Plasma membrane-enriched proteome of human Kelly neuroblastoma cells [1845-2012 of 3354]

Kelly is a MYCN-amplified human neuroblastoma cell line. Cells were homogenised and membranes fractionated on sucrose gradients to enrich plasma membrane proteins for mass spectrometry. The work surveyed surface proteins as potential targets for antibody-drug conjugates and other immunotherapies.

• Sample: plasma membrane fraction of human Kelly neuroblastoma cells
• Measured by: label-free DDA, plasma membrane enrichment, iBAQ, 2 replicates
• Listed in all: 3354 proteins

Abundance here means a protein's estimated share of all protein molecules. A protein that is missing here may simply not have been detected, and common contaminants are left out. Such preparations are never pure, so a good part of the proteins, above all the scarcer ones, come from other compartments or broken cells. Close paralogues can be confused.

1845. SLC1A3, Excitatory amino acid transporter 1 — 32 ppm, annotated in: cell membrane
1846. SEMA6A, Semaphorin-6A — 32 ppm, found in 1 of 2, annotated in: cell membrane
1847. C2CD2L, Phospholipid transfer protein C2CD2L — 32 ppm, annotated in: endoplasmic reticulum and cell membrane
1848. FBXL20, F-box/LRR-repeat protein 20 — 32 ppm, annotated in: cytoplasm
1849. WASF1, Actin-binding protein WASF1 — 32 ppm, annotated in: cytoplasm and cytoskeleton
1850. UBIAD1, UbiA prenyltransferase domain-containing protein 1 — 32 ppm, annotated in: endoplasmic reticulum and Golgi
1851. FAM114A2, Protein FAM114A2 — 32 ppm
1852. CD276, CD276 antigen — 32 ppm, annotated in: membrane
1853. PTPRG, Receptor-type tyrosine-protein phosphatase gamma — 32 ppm, annotated in: membrane
1854. CDC16, Cell division cycle protein 16 homolog — 32 ppm, annotated in: cytoplasm and cytoskeleton
1855. HSPA13, Heat shock 70 kDa protein 13 — 32 ppm, annotated in: microsome and endoplasmic reticulum
1856. ATP6V0D2, V-type proton ATPase subunit d 2 — 32 ppm
1857. TMUB2, Transmembrane and ubiquitin-like domain-containing protein 2 — 32 ppm, annotated in: membrane
1858. SEPTIN3, Neuronal-specific septin-3 — 32 ppm, annotated in: cytoplasm and cytoskeleton
1859. ALDH2, Aldehyde dehydrogenase, mitochondrial — 32 ppm, annotated in: mitochondrion
1860. CFDP1, Craniofacial development protein 1 — 31 ppm, found in 1 of 2, annotated in: chromosome and centromere
1861. MRPL55, Large ribosomal subunit protein mL55 — 31 ppm, annotated in: mitochondrion
1862. GGA1, ADP-ribosylation factor-binding protein GGA1 — 31 ppm, annotated in: Golgi and endosome membrane
1863. PRSS21, Testisin — 31 ppm, annotated in: cell membrane
1864. SLC6A8, Sodium- and chloride-dependent creatine transporter 1 — 31 ppm, annotated in: cell membrane and apical cell membrane
1865. PRMT5, Protein arginine N-methyltransferase 5 — 31 ppm, annotated in: cytoplasm and nucleus
1866. ESD, S-formylglutathione hydrolase — 31 ppm, annotated in: cytoplasm and cytoplasmic vesicle
1867. AIDA, Axin interactor, dorsalization-associated protein — 31 ppm
1868. MAT2A, S-adenosylmethionine synthase isoform type-2 — 31 ppm
1869. ALG11, GDP-Man:Man(3)GlcNAc(2)-PP-Dol alpha-1,2-mannosyltransferase — 31 ppm, annotated in: endoplasmic reticulum
1870. GRAMD4, GRAM domain-containing protein 4 — 31 ppm, annotated in: mitochondrion and endoplasmic reticulum
1871. GTPBP4, GTP-binding protein 4 — 31 ppm, annotated in: nucleus and nucleolus
1872. PLOD2, Procollagen-lysine,2-oxoglutarate 5-dioxygenase 2 — 31 ppm, annotated in: rough endoplasmic reticulum membrane
1873. NACAD, NAC-alpha domain-containing protein 1 — 31 ppm, annotated in: cytoplasm and nucleus
1874. EMILIN1, EMILIN-1 — 31 ppm, annotated in: secreted and extracellular space
1875. CD46, Membrane cofactor protein — 31 ppm, found in 1 of 2, annotated in: cytoplasmic vesicle and secretory vesicle
1876. ANKLE2, Ankyrin repeat and LEM domain-containing protein 2 — 31 ppm, annotated in: endoplasmic reticulum
1877. MICU1, Calcium uptake protein 1, mitochondrial — 31 ppm, annotated in: mitochondrion
1878. EIF5, Eukaryotic translation initiation factor 5 — 31 ppm, annotated in: cytoplasm
1879. ACVR1B, Activin receptor type-1B — 31 ppm, annotated in: cell membrane
1880. HYAL2, Hyaluronidase-2 — 31 ppm, annotated in: cell membrane
1881. RCC2, Protein RCC2 — 31 ppm, annotated in: nucleus and nucleolus
1882. ACACA, Acetyl-CoA carboxylase 1 — 31 ppm, annotated in: cytoplasm and cytosol
1883. RGS19, Regulator of G-protein signaling 19 — 31 ppm, annotated in: membrane
1884. VPS52, Vacuolar protein sorting-associated protein 52 homolog — 30 ppm, annotated in: Golgi and endosome membrane
1885. RCC1, Regulator of chromosome condensation — 30 ppm, annotated in: nucleus and chromosome
1886. PDCL3, Phosducin-like protein 3 — 30 ppm, annotated in: cytoplasm and perinuclear region
1887. ABCB8, Mitochondrial potassium channel ATP-binding subunit — 30 ppm, annotated in: mitochondrion
1888. CHRM3, Muscarinic acetylcholine receptor M3 — 30 ppm, annotated in: cell membrane and postsynaptic cell membrane
1889. ARL3, ADP-ribosylation factor-like protein 3 — 30 ppm, annotated in: Golgi and cytoplasm
1890. IPO7, Importin-7 — 30 ppm, annotated in: cytoplasm and nucleus
1891. C1GALT1, Glycoprotein-N-acetylgalactosamine 3-beta-galactosyltransferase 1 — 30 ppm, annotated in: membrane
1892. MTNAP1, Mitochondrial nucleoid-associated protein 1 — 30 ppm, annotated in: mitochondrion
1893. NHEJ1, Non-homologous end-joining factor 1 — 30 ppm, found in 1 of 2, annotated in: nucleus and chromosome
1894. COPS8, COP9 signalosome complex subunit 8 — 30 ppm, annotated in: cytoplasm and nucleus
1895. LLGL1, Lethal(2) giant larvae protein homolog 1 — 30 ppm, annotated in: early endosome membrane and Golgi
1896. WLS, Protein wntless homolog — 30 ppm, annotated in: Golgi and cytoplasmic vesicle membrane
1897. TOP1, DNA topoisomerase 1 — 30 ppm, annotated in: nucleus and nucleolus
1898. TRA2B, Transformer-2 protein homolog beta — 30 ppm, annotated in: nucleus
1899. STARD3, StAR-related lipid transfer protein 3 — 30 ppm, annotated in: late endosome membrane
1900. TXNDC15, Thioredoxin domain-containing protein 15 — 30 ppm, annotated in: cell projection and cilium membrane
1901. SAPCD2, Suppressor APC domain-containing protein 2 — 30 ppm, annotated in: cytoplasm and nucleus
1902. EHD1, EH domain-containing protein 1 — 30 ppm, annotated in: recycling endosome membrane and early endosome membrane
1903. LRPAP1, Alpha-2-macroglobulin receptor-associated protein — 30 ppm, annotated in: rough endoplasmic reticulum lumen and endoplasmic reticulum
1904. DDX6, Probable ATP-dependent RNA helicase DDX6 — 30 ppm, annotated in: cytoplasm and p-body
1905. USP5, Ubiquitin carboxyl-terminal hydrolase 5 — 29 ppm, annotated in: cytoplasm and stress granule
1906. MIA2, Melanoma inhibitory activity protein 2 — 29 ppm, annotated in: endoplasmic reticulum
1907. CTTN, Src substrate cortactin — 29 ppm, annotated in: cytoplasm and cytoskeleton
1908. P3H3, Prolyl 3-hydroxylase 3 — 29 ppm, annotated in: endoplasmic reticulum
1909. SNX2, Sorting nexin-2 — 29 ppm, annotated in: early endosome membrane and cell projection
1910. LZTS1, Leucine zipper putative tumor suppressor 1 — 29 ppm, annotated in: cytoplasm and cell membrane
1911. CYGB, Cytoglobin — 29 ppm, annotated in: cytoplasm and nucleus
1912. PFAS, Phosphoribosylformylglycinamidine synthase — 29 ppm, annotated in: cytoplasm
1913. AP1S2, AP-1 complex subunit sigma-2 — 29 ppm, annotated in: Golgi and cytoplasmic vesicle membrane
1914. EFNB3, Ephrin-B3 — 29 ppm, annotated in: membrane
1915. MRPL44, Large ribosomal subunit protein mL44 — 29 ppm, annotated in: mitochondrion
1916. SLC27A1, Long-chain fatty acid transport protein 1 — 29 ppm, annotated in: cell membrane and endomembrane system
1917. PRRC1, Protein PRRC1 — 29 ppm, annotated in: Golgi and cytoplasm
1918. MRPL18, Large ribosomal subunit protein uL18m — 29 ppm, annotated in: mitochondrion
1919. GOLPH3, Golgi phosphoprotein 3 — 29 ppm, annotated in: Golgi and mitochondrion
1920. IPO4, Importin-4 — 29 ppm, annotated in: cytoplasm and nucleus
1921. COPS3, COP9 signalosome complex subunit 3 — 29 ppm, annotated in: cytoplasm and nucleus
1922. EIF3E, Eukaryotic translation initiation factor 3 subunit E — 29 ppm, annotated in: cytoplasm and nucleus
1923. P4HA2, Prolyl 4-hydroxylase subunit alpha-2 — 29 ppm, annotated in: endoplasmic reticulum
1924. TENM3, Teneurin-3 — 29 ppm, annotated in: cell membrane and cell projection
1925. CHAMP1, Chromosome alignment-maintaining phosphoprotein 1 — 29 ppm, found in 1 of 2, annotated in: nucleus and chromosome
1926. ACVR2B, Activin receptor type-2B — 29 ppm, annotated in: cell membrane
1927. RUFY3, Protein RUFY3 — 29 ppm, annotated in: cytoplasm and endomembrane system
1928. IVNS1ABP, Influenza virus NS1A-binding protein — 29 ppm, annotated in: cytoplasm and cytoskeleton
1929. MAP4, Microtubule-associated protein 4 — 29 ppm, annotated in: cytoplasm and cytoskeleton
1930. ABHD6, Monoacylglycerol lipase ABHD6 — 29 ppm, annotated in: late endosome membrane and lysosome
1931. CMTR1, Cap-specific mRNA (nucleoside-2'-O-)-methyltransferase 1 — 28 ppm, annotated in: nucleus
1932. COQ5, 2-methoxy-6-polyprenyl-1,4-benzoquinol methylase, mitochondrial — 28 ppm, annotated in: mitochondrion
1933. RFC5, Replication factor C subunit 5 — 28 ppm, annotated in: nucleus
1934. METTL13, eEF1A lysine and N-terminal methyltransferase — 28 ppm, annotated in: cytoplasm and nucleus
1935. ELOVL6, Very long chain fatty acid elongase 6 — 28 ppm, annotated in: endoplasmic reticulum
1936. SRI, Sorcin — 28 ppm, annotated in: cytoplasm and sarcoplasmic reticulum membrane
1937. ALDH18A1, Delta-1-pyrroline-5-carboxylate synthase — 28 ppm, annotated in: mitochondrion
1938. RAP1GDS1, Rap1 GTPase-GDP dissociation stimulator 1 — 28 ppm, annotated in: cytoplasm and cytosol
1939. VEZT, Vezatin — 28 ppm, annotated in: cell membrane and cell projection
1940. GBF1, Golgi-specific brefeldin A-resistance guanine nucleotide exchange factor 1 — 28 ppm, annotated in: Golgi and endoplasmic reticulum
1941. MAIP1, m-AAA protease-interacting protein 1, mitochondrial — 28 ppm, annotated in: mitochondrion
1942. CGREF1, Cell growth regulator with EF hand domain protein 1 — 28 ppm, annotated in: secreted
1943. ITGA4, Integrin alpha-4 — 28 ppm, annotated in: membrane
1944. COMMD8, COMM domain-containing protein 8 — 28 ppm, annotated in: cytoplasm and nucleus
1945. MAD1L1, Mitotic spindle assembly checkpoint protein MAD1 — 28 ppm, annotated in: nucleus and chromosome
1946. EIF3A, Eukaryotic translation initiation factor 3 subunit A — 28 ppm, annotated in: cytoplasm
1947. TIMM21, Mitochondrial import inner membrane translocase subunit Tim21 — 28 ppm, annotated in: mitochondrion
1948. PI4KA, Phosphatidylinositol 4-kinase alpha — 28 ppm, annotated in: cytoplasm and cell membrane
1949. NMT1, Glycylpeptide N-tetradecanoyltransferase 1 — 28 ppm, annotated in: cytoplasm and cytosol
1950. SLC25A36, Solute carrier family 25 member 36 — 28 ppm, found in 1 of 2, annotated in: mitochondrion
1951. POGLUT2, Protein O-glucosyltransferase 2 — 28 ppm, annotated in: endoplasmic reticulum
1952. STK26, Serine/threonine-protein kinase 26 — 28 ppm, annotated in: cytoplasm and Golgi
1953. BZW2, eIF5-mimic protein 1 — 28 ppm, annotated in: cytoplasm
1954. USP14, Ubiquitin carboxyl-terminal hydrolase 14 — 27 ppm, annotated in: cytoplasm and cell membrane
1955. COPG1, Coatomer subunit gamma-1 — 27 ppm, annotated in: cytoplasm and Golgi
1956. ITFG1, T-cell immunomodulatory protein — 27 ppm, annotated in: secreted and membrane
1957. CRELD1, Protein disulfide isomerase CRELD1 — 27 ppm, annotated in: membrane
1958. CDC42EP4, Cdc42 effector protein 4 — 27 ppm, annotated in: endomembrane system and cytoplasm
1959. RFC3, Replication factor C subunit 3 — 27 ppm, annotated in: nucleus
1960. SLC30A5, Proton-coupled zinc antiporter SLC30A5 — 27 ppm, annotated in: Golgi and cytoplasmic vesicle
1961. NAE1, NEDD8-activating enzyme E1 regulatory subunit — 27 ppm, annotated in: cell membrane
1962. SMC3, Structural maintenance of chromosomes protein 3 — 27 ppm, annotated in: nucleus and chromosome
1963. ETFB, Electron transfer flavoprotein subunit beta — 27 ppm, annotated in: mitochondrion
1964. C1orf159, Uncharacterized protein C1orf159 — 27 ppm, annotated in: membrane
1965. PLD2, Phospholipase D2 — 27 ppm, annotated in: cell membrane
1966. GLRX3, Glutaredoxin-3 — 27 ppm, annotated in: cytoplasm and cytosol
1967. GSTM1, Glutathione S-transferase Mu 1 — 27 ppm, annotated in: cytoplasm
1968. MT-CO1, Cytochrome c oxidase subunit 1 — 27 ppm, found in 1 of 2, annotated in: mitochondrion
1969. RHOBTB3, Rho-related BTB domain-containing protein 3 — 27 ppm, annotated in: Golgi
1970. DHRS13, Dehydrogenase/reductase SDR family member 13 — 27 ppm, annotated in: secreted
1971. MCU, Calcium uniporter protein, mitochondrial — 26 ppm, annotated in: mitochondrion
1972. ITGA9, Integrin alpha-9 — 26 ppm, annotated in: membrane
1973. SCRN3, Secernin-3 — 26 ppm, found in 1 of 2
1974. PRKRA, Interferon-inducible double-stranded RNA-dependent protein kinase activator A — 26 ppm, annotated in: cytoplasm and perinuclear region
1975. PSMD6, 26S proteasome non-ATPase regulatory subunit 6 — 26 ppm
1976. SLC25A17, Peroxisomal membrane protein PMP34 — 26 ppm, annotated in: cytoplasm and peroxisome
1977. NME3, Nucleoside diphosphate kinase 3 — 26 ppm, annotated in: mitochondrion and cytoplasm
1978. UCHL5, Ubiquitin carboxyl-terminal hydrolase isozyme L5 — 26 ppm, annotated in: cytoplasm and nucleus
1979. SLC25A19, Mitochondrial thiamine pyrophosphate carrier — 26 ppm, annotated in: mitochondrion
1980. GSTM2, Glutathione S-transferase Mu 2 — 26 ppm, annotated in: cytoplasm
1981. MCCC2, Methylcrotonoyl-CoA carboxylase beta chain, mitochondrial — 26 ppm, annotated in: mitochondrion
1982. PPP2R2A, Serine/threonine-protein phosphatase 2A 55 kDa regulatory subunit B alpha isoform — 26 ppm
1983. SERPINB9, Serpin B9 — 26 ppm, annotated in: cytoplasm
1984. ABCB10, ATP-binding cassette sub-family B member 10, mitochondrial — 26 ppm, annotated in: mitochondrion
1985. MFSD12, Major facilitator superfamily domain-containing protein 12 — 26 ppm, annotated in: melanosome membrane and lysosome
1986. STAT3, Signal transducer and activator of transcription 3 — 26 ppm, annotated in: cytoplasm and nucleus
1987. BORCS6, BLOC-1-related complex subunit 6 — 26 ppm, annotated in: lysosome
1988. NUP58, Nucleoporin p58/p45 — 26 ppm, annotated in: nucleus and nuclear pore complex
1989. GET4, Golgi to ER traffic protein 4 homolog — 26 ppm, annotated in: cytoplasm and cytosol
1990. ME2, NAD-dependent malic enzyme, mitochondrial — 26 ppm, annotated in: mitochondrion
1991. GALNT1, Polypeptide N-acetylgalactosaminyltransferase 1 — 26 ppm, annotated in: Golgi and secreted
1992. RFC2, Replication factor C subunit 2 — 26 ppm, annotated in: nucleus
1993. BRIX1, Ribosome biogenesis protein BRX1 homolog — 26 ppm, annotated in: nucleus and nucleolus
1994. NPM3, Nucleoplasmin-3 — 26 ppm, annotated in: nucleus and nucleolus
1995. TOR3A, Torsin-3A — 25 ppm, annotated in: cytoplasm and endoplasmic reticulum
1996. VPS16, Vacuolar protein sorting-associated protein 16 homolog — 25 ppm, annotated in: late endosome membrane and lysosome
1997. DDX56, Probable ATP-dependent RNA helicase DDX56 — 25 ppm, annotated in: nucleus and nucleolus
1998. PLEKHH3, Pleckstrin homology domain-containing family H member 3 — 25 ppm
1999. FASTKD5, FAST kinase domain-containing protein 5, mitochondrial — 25 ppm, annotated in: mitochondrion
2000. FDPS, Farnesyl pyrophosphate synthase — 25 ppm, annotated in: cytoplasm
2001. GID8, Glucose-induced degradation protein 8 homolog — 25 ppm, annotated in: cytoplasm and nucleus
2002. IMP3, U3 small nucleolar ribonucleoprotein protein IMP3 — 25 ppm, found in 1 of 2, annotated in: nucleus and nucleolus
2003. PSMD1, 26S proteasome non-ATPase regulatory subunit 1 — 25 ppm
2004. BMPR1A, Bone morphogenetic protein receptor type-1A — 25 ppm, annotated in: cell membrane and cell surface
2005. TPST2, Protein-tyrosine sulfotransferase 2 — 25 ppm, annotated in: Golgi
2006. KPNA3, Importin subunit alpha-4 — 25 ppm, annotated in: cytoplasm and nucleus
2007. SNX12, Sorting nexin-12 — 25 ppm, annotated in: membrane
2008. CD99L2, CD99 antigen-like protein 2 — 25 ppm, annotated in: cell membrane and cell junction
2009. GGCT, Gamma-glutamylcyclotransferase — 25 ppm
2010. MLLT11, Protein AF1q — 25 ppm, annotated in: nucleus and cytoplasm
2011. RAB11FIP1, Rab11 family-interacting protein 1 — 25 ppm, annotated in: recycling endosome and cytoplasmic vesicle
2012. MAN2A1, Alpha-mannosidase 2 — 25 ppm, annotated in: Golgi